## PET111 (Protein PET111, mitochondrial), Saccharomyces cerevisiae

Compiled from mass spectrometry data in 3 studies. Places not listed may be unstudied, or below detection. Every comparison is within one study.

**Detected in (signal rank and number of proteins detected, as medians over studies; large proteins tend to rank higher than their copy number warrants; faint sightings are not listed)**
cultured cells: no. 3000 of 4400 (1 study)

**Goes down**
nitrogen limitation (C/N 50) vs carbon limitation — Saccharomyces cerevisiae chemostat cultures at dilution rate 0.2 per hour — 1.4x (n=2)

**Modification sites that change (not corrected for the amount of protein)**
S734 phosphorylation (P08468): nitrogen starvation vs exponential growth, wild type — Saccharomyces cerevisiae wild-type cells grown in synthetic dextrose complete medium — 44x lower (n=6)